== PA2475 (Probable cytochrome P450) in Pseudomonas aeruginosa [Q9I107] ==

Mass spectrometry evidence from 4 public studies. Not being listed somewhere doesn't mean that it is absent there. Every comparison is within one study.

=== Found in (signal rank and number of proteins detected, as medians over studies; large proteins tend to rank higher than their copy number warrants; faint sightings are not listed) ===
- cultured cells: #2200 of 4000 (2 studies, 1900 to 2600)

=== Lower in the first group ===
- Pseudomonas aeruginosa cultured in LB medium to early stationary phase; oxaborole-resistant mutant 10 vs wild type: 3-fold (n=4)

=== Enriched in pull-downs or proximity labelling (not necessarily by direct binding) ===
- probe-labelled, biotin-enriched proteins from Pseudomonas aeruginosa PAO1 cells; heme probe IW02 vs DMSO: quantified only in probe IW02 (n=4)